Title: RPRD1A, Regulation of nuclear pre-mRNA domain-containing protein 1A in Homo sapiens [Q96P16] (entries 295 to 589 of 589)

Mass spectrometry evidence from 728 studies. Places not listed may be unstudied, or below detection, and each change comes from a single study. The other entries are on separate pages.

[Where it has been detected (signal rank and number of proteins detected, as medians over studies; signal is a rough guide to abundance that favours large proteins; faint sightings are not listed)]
  LPS141 cells: rank 3200 of 6600 (1 study)
  JJN-3 cells: rank 3600 of 8400 (1 study)
  renal proximal tubular epithelial cells (Homo sapiens with BK polyomavirus): rank 3400 of 7500 (1 study)
  retinal pigment epithelium: rank 3300 of 7100 (1 study)
  peripheral blood leukocytes: rank 2500 of 4100 (1 study)
  AsPC-1 cells: rank 2900 of 5300 (2 studies, 2400 to 3400)
  OCI-AML5 cells: rank 3000 of 5900 (1 study)
  endometrium: rank 2500 of 4000 (1 study)
  ABC-1 cells: rank 2300 of 3300 (1 study)
  renal proximal tubular epithelial cells: rank 3500 of 7500 (1 study)
  NCI-H292 cells: rank 3100 of 6000 (1 study)
  LOUCY cells: rank 2400 of 3600 (1 study)
  endothelial colony forming cells: rank 3600 of 8300 (1 study)
  SW480 cells: rank 3300 of 6900 (7 studies, 2600 to 3900)
  KURAMOCHI cells: rank 2900 of 5100 (1 study)
  CCRF-CEM cells: rank 2400 of 3600 (1 study)
  HFFF-TERT fibroblasts (Homo sapiens with human cytomegalovirus): rank 3400 of 7300 (1 study)
  OCI-AML3 cells: rank 2700 of 4300 (3 studies, 2500 to 3100)
  pericytes: rank 3300 of 6500 (1 study)
  exocrine pancreas: rank 3300 of 6700 (1 study)
  iPSC-derived astrocytes: rank 3300 of 6800 (3 studies, 2800 to 3500)
  Huh7 cells (Homo sapiens with Severe acute respiratory syndrome coronavirus 2): rank 3100 of 5900 (2 studies, 2700 to 3500)
  astrocytes (Homo sapiens with Human immunodeficiency virus 1 with Severe acute respiratory syndrome coronavirus 2): rank 3000 of 5600 (1 study)
  keratinocytes: rank 2300 of 3300 (1 study)
  RPE-1 cells: rank 2800 of 4600 (1 study)
  breast tumor: rank 2800 of 4600 (3 studies, 1900 to 2900)
  A549-ACE2 cells: rank 3100 of 5700 (3 studies, 2000 to 3400)
  U1 cells (Homo sapiens with Human immunodeficiency virus 1): rank 3300 of 6400 (1 study)
  A549-hACE2 cells (Homo sapiens with Severe acute respiratory syndrome coronavirus 2): rank 3400 of 6700 (1 study)
  C3A cells: rank 2400 of 3400 (1 study)
  MFM223 and MDA-MB-231 cells: rank 3400 of 6900 (1 study)
  GAMG cells: rank 3400 of 7000 (2 studies, 2000 to 4900)
  kidney tubules: rank 2900 of 5000 (1 study)
  kidney endothelial cells: rank 3800 of 8500 (1 study)
  A549-hACE2 cells: rank 3400 of 6700 (1 study)
  HFF-1 cells (Homo sapiens with Human betaherpesvirus 5): rank 2900 of 5100 (1 study)
  BT-549 cells: rank 3500 of 7000 (3 studies, 1900 to 3500)
  cancer-associated fibroblasts: rank 3400 of 6700 (2 studies)
  SK-N-BE(2) cells (Homo sapiens with Human alphaherpesvirus 3): rank 3100 of 5600 (1 study)
  HFFF-TERT fibroblasts (Homo sapiens with Human betaherpesvirus 5): rank 3700 of 7800 (1 study)
  SK-BR-3 cells: rank 3100 of 5700 (2 studies, 2700 to 3500)
  skin organoid epidermis: rank 3500 of 7100 (1 study)
  umbilical vein endothelial cells: rank 3200 of 5900 (3 studies, 3000 to 4000)
  OV231 cells: rank 3500 of 7200 (1 study)
  cardiac organoids: rank 3000 of 5100 (2 studies, 2400 to 3600)
  astrocytes (Homo sapiens with Severe acute respiratory syndrome coronavirus 2): rank 3100 of 5600 (1 study)
  ARPE-19 cells: rank 3800 of 8300 (1 study)
  lung endothelial cells: rank 3900 of 8500 (1 study)
  SW620 cells: rank 3500 of 6800 (3 studies, 2900 to 4200)
  CaOV3 cells: rank 3000 of 5000 (1 study)
  bone marrow plasma cells: rank 3000 of 4900 (2 studies, 2700 to 3300)
  bronchial epithelial cells: rank 2600 of 3700 (1 study)
  A549 cells (Homo sapiens with Simian adenovirus Y25 with Severe acute respiratory syndrome coronavirus 2): rank 3400 of 6400 (1 study)
  iPSC-derived myoblasts: rank 3200 of 5700 (1 study)
  A549-ACE2 cells (Homo sapiens with Severe acute respiratory syndrome-related coronavirus): rank 3200 of 5700 (1 study)
  N/TERT keratinocytes: rank 2900 of 4700 (1 study)
  Huh7 cells (Homo sapiens with SARS coronavirus): rank 3400 of 6500 (1 study)
  LM3 cells: rank 3100 of 5300 (1 study)
  Burkitt lymphoma tumor: rank 3000 of 4900 (1 study)
  A549-ACE2 cells (Homo sapiens with Severe acute respiratory syndrome coronavirus 2): rank 3300 of 5700 (3 studies, 2100 to 3400)
  OVCAR-8 cells: rank 3500 of 6300 (2 studies, 3300 to 3700)
  liver endothelial cells: rank 4000 of 8400 (1 study)
  HEK293A cells: rank 2900 of 4400 (1 study)
  cardiac endothelial cells: rank 4000 of 8400 (1 study)
  HCC1937 cells: rank 2800 of 4100 (1 study)
  mesenchymal stem cells: rank 3700 of 7200 (2 studies, 3300 to 4200)
  gastric cancer cell lines: rank 3800 of 7500 (1 study)
  midbrain organoids: rank 3500 of 6300 (1 study)
  peripheral blood AML blasts: rank 3300 of 5500 (1 study)
  osteoblasts: rank 3700 of 7100 (1 study)
  SNU-423 cells: rank 3600 of 6600 (1 study)
  SK-MEL-28 cells: rank 4700 of 11000 (1 study)
  HFFF2 cells (Homo sapiens with Human betaherpesvirus 5): rank 3700 of 6800 (1 study)
  esophagus: rank 3500 of 6000 (1 study)
  pancreatic neuroendocrine neoplasm: rank 3800 of 7000 (1 study)
  vertebra bone marrow: rank 3300 of 5400 (1 study)
  colon goblet cells: rank 3700 of 6800 (1 study)
  D283 Med cells: rank 4500 of 9600 (1 study)
  bile duct: rank 3100 of 4600 (1 study)
  Panc-1 cells: rank 3900 of 7200 (4 studies, 3000 to 4600)
  peripheral blood leukemia cells: rank 3400 of 5600 (2 studies, 3300 to 3600)
  KM12L4a cells: rank 3400 of 5600 (1 study)
  SNU-C5 cells (Homo sapiens with Escherichia coli): rank 4400 of 9100 (1 study)
  SK-N-BE(2) cells: rank 3700 of 6600 (2 studies, 2900 to 4500)
  dermal lymphatic endothelial cells: rank 3100 of 4600 (1 study)
  U251 cells: rank 3700 of 6600 (2 studies, 3400 to 4100)
  PEO1 cells: rank 3600 of 6300 (1 study)
  heart left ventricle: rank 3800 of 6800 (2 studies, 3100 to 4500)
  SNU-C5 cells: rank 4100 of 8000 (1 study)
  liver: rank 3500 of 5600 (5 studies, 2800 to 4900)
  colorectal cancer organoids: rank 3700 of 6300 (2 studies, 3100 to 4200)
  OV81.2 cells: rank 3900 of 7200 (1 study)
  lung: rank 4600 of 9800 (2 studies, 4000 to 5100)
  astrocytes: rank 3500 of 5600 (1 study)
  NCI-H1568 cells: rank 3900 of 7200 (1 study)
  BJ-5ta cells: rank 3700 of 6400 (1 study)
  prostate cancer organoids: rank 3900 of 7100 (1 study)
  fibroblasts: rank 4100 of 7500 (2 studies, 4000 to 4100)
  anterior lens capsule: rank 3500 of 5500 (1 study)
  NCI-H929 cells: rank 4400 of 8500 (1 study)
  patient-derived tumoroids: rank 3800 of 6600 (1 study)
  A375R cells: rank 3600 of 5600 (1 study)
  ERα-CALUX cells: rank 3300 of 4700 (1 study)
  cultured adipocytes: rank 3700 of 6000 (1 study)
  choroid plexus organoids: rank 3800 of 6300 (1 study)
  articular chondrocytes: rank 4100 of 7200 (1 study)
  blood outgrowth endothelial cells: rank 4400 of 8300 (1 study)
  PNT1A cells: rank 3500 of 5300 (1 study)
  tumor pericytes: rank 3600 of 5600 (1 study)
  breast: rank 3900 of 6600 (2 studies, 3500 to 4400)
  SU.86.86 cells: rank 4300 of 7900 (1 study)
  HFFF-TERT fibroblasts: rank 4000 of 6900 (2 studies, 3400 to 4700)
  brain: rank 3900 of 6300 (1 study)
  HFFF-TERT fibroblasts (Homo sapiens with Vaccinia virus): rank 4000 of 6900 (2 studies, 3400 to 4600)
  fibroblasts (Homo sapiens with Murine respirovirus): rank 4200 of 7300 (1 study)
  prefrontal cortex: rank 4500 of 8500 (1 study)
  lung tumor: rank 4100 of 6800 (2 studies, 3600 to 4500)
  HFF-1 cells: rank 4200 of 7200 (2 studies, 3600 to 4700)
  placenta barrier model: rank 4200 of 7000 (1 study)
  pancreatic stroma: rank 3700 of 5300 (1 study)
  HMC3 cells: rank 4600 of 8200 (1 study)
  LM2 cells: rank 4400 of 7400 (1 study)
  K029A cells: rank 4100 of 6600 (1 study)
  vertebra: rank 3900 of 5700 (1 study)
  kidney tubulointerstitium: rank 4300 of 6800 (1 study)
  HaCaT cells (Homo sapiens with Human alphaherpesvirus 1): rank 3900 of 5800 (1 study)
  kidney tubular epithelial cells: rank 5000 of 9200 (1 study)
  kidney: rank 4200 of 6400 (1 study)
  U-87 MG cells: rank 4700 of 7900 (2 studies, 4300 to 5000)
  exocrine pancreas parenchyma: rank 4000 of 5900 (1 study)
  Caco-2 cells (Homo sapiens with Severe acute respiratory syndrome coronavirus 2): rank 4500 of 7400 (1 study)
  MCF7 and T47D cells: rank 4600 of 7400 (1 study)
  NCI-H2030 cells: rank 4200 of 6200 (1 study)
  jejunal mucosa: rank 4300 of 6400 (1 study)
  ovarian clear cell carcinoma cells: rank 4200 of 6100 (1 study)
  peripheral blood mononuclear cells: rank 4100 of 5900 (3 studies, 2600 to 4500)
  hippocampal graft (Homo sapiens with Mus musculus): rank 4700 of 7600 (1 study)
  iPSC-derived retinal pigment epithelium: rank 4700 of 7600 (1 study)
  colorectal tumor: rank 4800 of 8000 (2 studies, 3200 to 6500)
  Caco-2 cells: rank 4500 of 7100 (2 studies, 4500 to 4600)
  1321N1 cells: rank 5600 of 11000 (1 study)
  enteroids: rank 4400 of 6300 (1 study)
  metastatic pancreatic ductal adenocarcinoma tumor: rank 4600 of 7000 (1 study)
  OECM-1 cells: rank 4600 of 6700 (1 study)
  BT-20 cells: rank 5100 of 8100 (1 study)
  TEX cells: rank 4600 of 6800 (1 study)
  HFFF2 cells: rank 4600 of 6700 (1 study)
  foreskin fibroblasts: rank 5400 of 9000 (1 study)
  head and neck squamous cell carcinoma tumor: rank 5700 of 9200 (1 study)
  cultured cancer cells: rank 5500 of 8300 (1 study)

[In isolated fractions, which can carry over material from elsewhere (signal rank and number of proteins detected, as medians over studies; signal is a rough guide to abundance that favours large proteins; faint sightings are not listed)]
  HEK293F cells, nucleus: rank 440 of 5100 (1 study)
  HEK293 cells, Sarkosyl-soluble fraction: rank 390 of 3300 (1 study)
  HL-60 cells, nucleus: rank 380 of 1900 (1 study)
  HEK293 cells, polysome fractions 9-10: rank 540 of 2900 (1 study)
  HEK293 cells, polysome fractions 11-20: rank 580 of 2300 (1 study)
  HEK293 cells, chromatin: rank 880 of 4500 (1 study)
  fetal cortex cerebroids, soluble ECM fraction: rank 740 of 2800 (1 study)
  naive pluripotent stem cells, chromatin: rank 1100 of 5600 (1 study)
  HEK293 cells, nucleoplasm: rank 920 of 3700 (2 studies, 860 to 970)
  MDA-MB-231 cells, nucleus: rank 1000 of 4600 (1 study)
  iPSC-derived cardiac fibroblast matrix, decellularized extracellular matrix: rank 1400 of 5700 (1 study)
  HEK293F cells, cytoplasm: rank 1700 of 5700 (1 study)

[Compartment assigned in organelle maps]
  nucleus: NCI-H1568 cells, NCI-H1975 cells, NCI-H2009 cells, NCI-H727 cells, Flp-In 293 cells, SGBS preadipocytes

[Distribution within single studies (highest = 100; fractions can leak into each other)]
  autonomic ganglia cancer cell lines 100, prostate cancer cell lines 91, bone cancer cell lines 62, endometrium cancer cell lines 60, down to thyroid cancer cells 25
  HCC1187 cells 100, HCC1569 cells 77, LCC2 cells 71, MCF7 cells 68, down to HCC1937 cells 35
  HCC38 cells 100, MCF7 cells 63, CAL-51 cells 63, HCC1143 cells 61, down to BT-20 cells 33
  embryoid bodies 100, induced pluripotent stem cells 84, foreskin fibroblasts 28
  induced pluripotent stem cells 100, RKO cells 83, HT-29 cells 27
  embryoid bodies 100, embryonic stem cells 84, foreskin fibroblasts 39
  HEL92.1.7 cells 100, UT-7 cells 98, ME-1 cells 95, RS4;11 cells 94, down to OCI-AML5 cells 34
  SH-4 cells 100, A375 cells 66, G-361 cells 62, SK-MEL-3 cells 56, down to SK-MEL-1 cells 28
  MHH-CALL-2 cells 100, NALM-16 cells 88, SEM cells 79, NALL-1 cells 78, down to TALL-104 cells 31
  TT cells 100, COR-L24 cells 86, KYSE-270 cells 36, SU.86.86 cells 20
  embryonic stem cells 100, 2102Ep cells 56
  induced pluripotent stem cells 100, iPSC-derived endothelial cells 29, HUVEC 29
  HEK293T cells 100, SK-N-AS cells 65, Jurkat cells 40, CAL-33 cells 5
  HEK293T cells 100, HCT116 cells 58, RPE1 cells 36, U2OS cells 24
  Huh7 cells 100, PH5CH hepatocytes 64, SNU-182 cells 53, HLF cells 45, down to SNU-387 cells 17
  MCF7 cells 100, SK-MEL-147 cells 75, Jurkat cells 49, BLM cells 45, down to NCI-H2030 cells 13
  MIA PaCa-2 cells 100, HPAC cells 52, AsPC-1 cells 41, Panc 10.05 cells 11, down to PANC-1 cells 9
  Huh7 cells 100, PH5CH cells 64, SNU-182 cells 53, HLF cells 44, down to PH5CH-LTm cells 11
  GIN8 cells 100, astrocytes 83, GIN31 cells 63, GIN28 cells 49
  A2780 cells 100, SK-OV-3 cells 88, IGROV1 cells 60, OVSAHO cells 51, down to CaOV3 cells 33

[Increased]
  human 22Rv1 prostate cancer cells vs human RWPE-1 benign prostate epithelial cells; 22Rv1 prostate cancer cells vs benign RWPE-1 cells, both in MEM: 2.9-fold (n=3)
  primary human brain astrocytes cultured from healthy cortical tissue; SARS-CoV-2 infection vs mock: 1.4-fold (n=3)
  primary human brain astrocytes cultured from healthy cortical tissue; HIV-1 and SARS-CoV-2 co-infection vs mock: 1.5-fold (n=3)
  surgically resected breast tissue from patients with triple-negative breast cancer; triple-negative breast tumor vs matched adjacent non-tumor tissue: 1.7-fold (n=9)
  human HCC827 lung adenocarcinoma cells; gefitinib-resistant HCC827/GR vs parental HCC827: 1.6-fold (n=3)
  human HCT116 colorectal cancer cells; BRG1 knockout after 8 months vs early time point: 1.5-fold (n=2)
  human HCT116 cells; indisulam (24 h) vs DMSO: 1.6-fold (n=6)
  hepatic progenitor cells (day 9 of differentiation) derived from human embryonic stem cells; HNF4A DNA-binding domain deletion vs wild type, at day 9: 1.9-fold (n=4)
  human HFF-1 foreskin fibroblasts; HCMV infection (48 h) vs mock, in ZAP knockout cells: 1.7-fold (n=4)
  human induced pluripotent stem cells 201B7 vs human dermal fibroblasts HDF1388 in culture; iPSC 201B7 vs parental dermal fibroblasts: 8.9-fold (n=3)
  liver tissue from patients with hepatocellular carcinoma; hepatocellular carcinoma tumor vs adjacent non-tumor tissue: 2.6-fold (n=124)
  human LNCaP prostate cancer cells vs human RWPE-1 benign prostate epithelial cells; LNCaP prostate cancer cells vs benign RWPE-1 cells, both in MEM: 2.5-fold (n=3)
  lung tissue of non-small cell lung cancer patients; lung tumor vs normal tumor-adjacent tissue: 1.6-fold (n=25)
  early-stage non-small cell lung cancer tumours; large cell neuroendocrine carcinoma vs adenocarcinoma: 2-fold (n=10)
  formalin-fixed paraffin-embedded pancreas tissue from people; pancreatoblastoma vs acinar cell carcinoma: 2-fold (n=10)
  human PaTu-8902 pancreatic cancer cells; 5 uM brequinar (24 h) vs DMSO: 1.4-fold (n=3)
  human PaTu-8902 pancreatic cancer cells; 5 uM brequinar (7 days) vs DMSO: 1.7-fold (n=3)
  human PaTu-8988T pancreatic cancer cells; 5 uM brequinar (24 h) vs DMSO: 1.4-fold (n=3)
  human SW620 colorectal adenocarcinoma cells; Pladienolide B (1.5 nM, 48 h) vs untreated: 1.5-fold (n=3)

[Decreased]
  human 22Rv1 prostate cancer cells; PeS-9 (4 µM, 48 h) vs DMSO vehicle: 1.8-fold (n=3)
  human clear cell renal cell carcinoma (ccRCC) cell line cells; STBD1 siRNA knockdown vs control siRNA: 1.9-fold (n=3)
  differentiated epithelial cells of human colon organoids grown in vitro vs stem cells of human colon organoids grown in vitro; differentiated cells vs stem cells: 1.5-fold (n=3)
  10-week cortical organoids differentiated from human induced pluripotent stem cells vs human induced pluripotent stem cells (UCLiOO017-A-1 line); cortical organoids (IDMA medium) vs undifferentiated iPSCs: 1.5-fold (n=3)
  10-week cortical organoids differentiated from human induced pluripotent stem cells vs human induced pluripotent stem cells (UCLiOO017-A-1 line); cortical organoids (BrainPhys medium) vs undifferentiated iPSCs: 1.8-fold (n=3)
  human HCCLM3 hepatocellular carcinoma cells; TGFB1 (10 ng/mL, 48 h) vs untreated: 1.5-fold (n=3)
  urea-soluble insoluble fraction of human HEK293 cells transfected with huntingtin exon 1 constructs; Httex1 72Q vs Httex1 16Q: 2-fold (n=3)
  human HL-60 clone 15 cells; sodium butyrate (0.5 mM, 5 days) vs undifferentiated: 1.7-fold (n=4)
  human HL-60 clone 15 cells; sodium butyrate plus IL-5 (5 days) vs undifferentiated: 1.6-fold (n=4)
  human hTERT RPE-1 retinal pigment epithelial cells; ionizing radiation-induced senescence vs proliferating cells: 1.9-fold (n=4)
  human imBMEP-A immortalized bone marrow erythroid progenitor cells; day 7 vs day 0 of differentiation: 5-fold (n=8)
  human hiPSC-derived Ngn2-induced neurons vs human hiPSCs; Ngn2-induced neurons (18 days) vs hiPSCs: 2.8-fold (n=2)
  H9 human embryonic stem cells differentiating into induced neurons by NGN2 induction; day 12 vs day 0 of neuronal differentiation: 1.3-fold (n=2)
  human iPSC-derived NGN2-induced glial-free excitatory neurons (igNeurons) differentiated from iPSCs; 9 days of differentiation vs undifferentiated iPSCs: 2.3-fold (n=3)
  human iPSC-derived NGN2-induced glial-free excitatory neurons (igNeurons) differentiated from iPSCs; day 40 neurons vs undifferentiated iPSCs: 3.8-fold (n=3)
  human iPSC-derived cardiomyocytes; day 60 vs day 5 of maturation, cTnC D65A mutant: quantified only in D65A day 5 (n=3)
  human iPSC-derived endothelial cells vs human induced pluripotent stem cells; iPSC-derived endothelial cells (day 21) vs undifferentiated iPSCs: 3.4-fold (n=3)
  human induced pluripotent stem cells differentiated into keratinocytes in culture; day 17 of differentiation vs day 0: 2.3-fold (n=5)
  human KOLF2.1J iPSCs differentiated into neurons in culture; day 7 of neuronal differentiation vs undifferentiated iPSCs: 1.7-fold (n=5)
  human KOLF2.1J iPSCs differentiated into neurons in culture; day 10 of neuronal differentiation vs undifferentiated iPSCs: 1.7-fold (n=5)
  human KOLF2.1J iPSCs differentiated into neurons in culture; day 14 of neuronal differentiation vs undifferentiated iPSCs: 1.9-fold (n=5)
  human KOLF2.1J iPSCs differentiated into neurons in culture; day 21 of neuronal differentiation vs undifferentiated iPSCs: 1.7-fold (n=5)
  human KOLF2.1J iPSCs differentiated into neurons in culture; day 28 of neuronal differentiation vs undifferentiated iPSCs: 2.1-fold (n=5)
  human NGN3-inducible iPSC-derived neurons (NGN3m line) differentiated in culture; day 5 vs day 3 of doxycycline-induced NGN3 differentiation: 1.5-fold (n=3)
  human Ff-I01 iPSCs differentiated into hepatocyte-like cells in 2D culture; day 11 of differentiation vs day 0 iPSCs: 1.7-fold (n=3)
  human Ff-I01 iPSCs differentiated into hepatocyte-like cells in 2D culture; day 13 of differentiation vs day 0 iPSCs: 2.7-fold (n=3)
  human Ff-I01 iPSCs differentiated into hepatocyte-like cells in 2D culture; day 17 of differentiation vs day 0 iPSCs: 6.7-fold (n=2)
  human Ff-I01 iPSCs differentiated into hepatocyte-like cells in 2D culture; day 21 of differentiation vs day 0 iPSCs: 6.4-fold (n=3)
  human jejunal enteroids derived from adult stem cells; basal-out suspension culture vs Matrigel culture, both in differentiation medium for 6 days: 3.5-fold (n=4)
  human jejunal enteroids derived from adult stem cells; apical-out suspension culture vs Matrigel culture, both in differentiation medium for 6 days: 4.9-fold (n=4)
  NP-40-soluble proteins of human K562 cells; heat shock (0 h recovery) vs mock shock: 1.5-fold (n=3)
  NP-40-soluble proteins of human K562 cells; heat shock (1 h recovery) vs mock shock: 1.5-fold (n=3)
  NP-40-soluble proteins of human K562 cells; heat shock (2 h recovery) vs mock shock: 1.4-fold (n=3)
  human K562 cells stably transduced with a lentiviral vector; LIN28A overexpression vs empty vector: 1.3-fold (n=3)
  human LNCaP prostate cancer cells grown as 3D organoids in matrix; bicalutamide-resistant vs parental: 1.7-fold (n=4)
  human LNCaP cells grown in charcoal-stripped serum medium; 10 nM R1881 vs ethanol vehicle: 1.6-fold (n=3)
  human MDA-MB-231 breast cancer cells; palbociclib (7 days) vs DMSO, in serum-containing medium: 1.7-fold (n=2)
  human MDA-MB-231 breast cancer cells; palbociclib (7 days) vs DMSO, serum-free medium for the last 24 h: 1.7-fold (n=3)
  human MDA-MB-231 triple-negative breast cancer cells; radioresistant vs parental (radiosensitive): 2.2-fold (n=3)
  human OVCAR3 ovarian cancer cells; wheldone (1 µM, 24 h) vs DMSO: 1.5-fold (n=3)
  human ReNcell neural stem cells differentiated into neurons; day 3 vs day 0 of neuronal induction, 2D culture: 1.4-fold (n=2)
  human ReNcell neural stem cells differentiated into neurons; day 8 vs day 0 of neuronal induction, 2D culture: 1.7-fold (n=2)
  human ReNcell neural stem cells differentiated into neurons; day 18 vs day 0 of neuronal induction, 2D culture: 1.6-fold (n=2)
  human ReNcell neural stem cells differentiated into neurons; day 3 vs day 0 of neuronal induction, 3D culture: 1.5-fold (n=2)
  human RPE1 cells arrested in G1 with palbociclib; palbociclib 6 days vs 2 days: 1.3-fold (n=3)
  human SH-SY5Y neuroblastoma cells; differentiated vs undifferentiated, wild type: 1.6-fold (n=3)
  human SH-SY5Y neuroblastoma cells; FT671 vs DMSO, undifferentiated: 2.1-fold (n=3)
  human SW620 colorectal adenocarcinoma cells vs human SW480 colorectal adenocarcinoma cells; SW620 vs SW480 cells: 1.7-fold (n=3)
  PMA-differentiated human THP-1 macrophages vs human THP-1 cells; PMA-differentiated M0 macrophages vs undifferentiated THP-1 monocytes: 2.7-fold (n=3)
  human U-2 OS osteosarcoma cells; CPSF6 knockdown vs non-silencing control, both at 32 °C: 1.8-fold (n=4)
  human U-2 OS osteosarcoma cells; CPSF6 knockdown vs non-silencing control, both at 39 °C: quantified only in control 39 °C (n=4)
  chromatin fraction of human U2OS cells; H2O2 (20 min) vs untreated: 1.6-fold (n=4)
  chromatin fraction of human U2OS cells; H2O2 (60 min) vs untreated: 2.6-fold (n=4)
  human WI-38 fibroblast cells; aging vs control: 1.9-fold

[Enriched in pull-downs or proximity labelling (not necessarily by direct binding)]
  anti-FLAG pull-downs from human 293FT cells; FLAG-SPSB1 pull-down vs empty vector pull-down: quantified only in SPSB1 bait (n=4)
  GFP-Trap pull-downs from human cells expressing GFP-RPB1; GFP-RPB1 pull-down vs blocked beads, UV-irradiated wild-type cells: 79-fold (n=4)
  streptavidin pull-downs of BioID-labelled proteins from human Flp-In T-REx 293 cells; RPAP3 BioID vs EGFP BioID, with FBS: 2.1-fold (n=3)
  anti-HA pull-downs from formaldehyde-crosslinked human HAP1 cells; SRBD1-HA pull-down vs parental cells without HA tag: 2.6-fold (n=4)
  GFP-Trap pull-downs from chromatin-enriched extracts of human HCT116 cells; CSA-mClover pull-down vs untagged parental cell pull-down, UV-irradiated cells: 13-fold (n=2)
  GFP-Trap pull-downs from human HEK-293 T-REx Flp-In cells; GFP-METTL9 pull-down vs GFP alone: 4-fold (n=3)
  human HEK293T cells, nucleus proximity-labeling samples; BmTyr with Cu labeling vs untransfected: quantified only in BmTyr Cu (n=3)
  streptavidin pull-downs of biotinylated AviTag-ubiquitin from human HEK293T cells co-expressing HA-BirA fusions; BirA-TRIM2 wild type vs BirA alone, no proteasome inhibitor: 2.2-fold (n=2)
  anti-Flag BAR pull-downs from human MCF7-Tet-Off cells with inducible ERα-Flag; ERα-Flag BAR without doxycycline vs with doxycycline (ERα-Flag silenced): 5.8-fold (n=3)
  RIME pull-downs from human MCF-7 cells; TRIM24 pull-down vs IgG: quantified only in MCF-7 TRIM24 (n=4)
  RIME pull-downs from human MCF-7 cells; ERα pull-down vs IgG, both DMSO-treated: quantified only in ER DMSO (n=4)
  RIME pull-downs from human MCF-7 cells; ERα pull-down vs IgG, both dTRIM24-treated: quantified only in ER dTRIM24 (n=4)
  anti-HA pull-downs of the chromatin fraction from human U2OS SPT6-AID cells; HA-RPB3 pull-down vs untagged control pull-down: quantified only in HA-RPB3 control (n=3)
  RIME chromatin pull-downs from human VCaP cells; AR pull-down vs normal rabbit serum control pull-down, both with DHT for 2 h: quantified only in AR DMSO DHT (n=3)

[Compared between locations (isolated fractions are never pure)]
  Homo sapiens; embryonal carcinoma cells vs foreskin fibroblasts: quantified only in EC cells (n=3)
  archival FFPE triple-negative breast cancer tissue, laser-microdissected cellular neighborhoods; immune-enriched vs tumor-enriched cellular neighborhood: 2.1-fold lower (n=4)
  Homo sapiens CD4+ T cells; nucleus vs cytosol, resting cells: 2.3-fold higher (n=3)
  Homo sapiens cultured cells; nucleus vs cytoplasm in mock-infected cells: 13-fold higher (n=4)
  Homo sapiens; embryonic stem cells vs foreskin fibroblasts: quantified only in hESCs (n=3)
  Homo sapiens; fibroblasts vs iPSCs: 3-fold lower (n=3)
  Homo sapiens; foreskin fibroblasts vs H9 embryonic stem cells: 2.1-fold lower (n=3)
  Homo sapiens; foreskin fibroblasts vs HS980 embryonic stem cells: 1.4-fold lower (n=3)
  Homo sapiens; HCT116 vs HCT15 cells, both with BSA vehicle: 1.6-fold higher (n=6)
  Homo sapiens HEK293F cells; nuclear fraction vs cytoplasmic fraction: 5.7-fold higher (n=4)
  human HEK293T cells expressing cleavable epitope-tagged SEC61b; microsomes vs cell lysate: 2-fold lower (n=3)
  Homo sapiens; HT-29 cells vs iPSCs: 3.7-fold lower (n=3)
  Homo sapiens; Huh-7 Lunet hepatoma cells vs HEK293 cells: 1.7-fold lower (n=4)
  Homo sapiens; HUVECs vs iPSCs: 3.1-fold lower (n=3)
  Homo sapiens iPSC-derived cortical neurons; neurites vs somata, wild-type ZNF804A: 2-fold lower (n=5)
  sorted cells of the IDH1-mutant astrocytoma-derived line LGG275 after growth factor withdrawal; CD44-negative GLAST-negative oligodendrocyte-like cells vs CD44-positive GLAST-positive astrocyte-like cells: 1.7-fold higher (n=3)
  Homo sapiens; islets vs exocrine tissue, non-pregnant: 1.8-fold higher (n=6)
  Homo sapiens; PC3 vs 22RV1 cells, both vehicle controls in full medium: 1.8-fold lower (n=2)

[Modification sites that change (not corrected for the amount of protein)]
  S109 phosphorylation (Q96P16): human retinal pigment epithelial cells; USP7 inhibitor (2 h) vs untreated: 3.8-fold higher (n=3)
  S109 phosphorylation (Q96P16): human retinal pigment epithelial cells; USP7 inhibitor (4 h) vs untreated: 4.7-fold higher (n=2)
  S109 phosphorylation (Q96P16): human retinal pigment epithelial cells; okadaic acid vs untreated: 2.8-fold higher (n=3)
  S156 phosphorylation (Q96P16): human OVCAR5 ovarian cancer cells; cisplatin for 24 h vs untreated, V5-CT45 cells: 1.9-fold lower (n=4)
  S156 phosphorylation (Q96P16): human OVCAR-8 ovarian cancer cells; brigatinib (2.5 µM, 24 h) vs untreated: 1.5-fold higher (n=3)
  S156 phosphorylation (Q96P16): human RPE1 epithelial cells; DYRK1B-SFB overexpression (doxycycline, 36 h) vs DYRK1B control line: 1.5-fold lower (n=2)
  S156 phosphorylation (Q96P16): human U251 glioblastoma cells; 10 µM ALGERNON (72 h) vs untreated: 2.1-fold lower (n=4)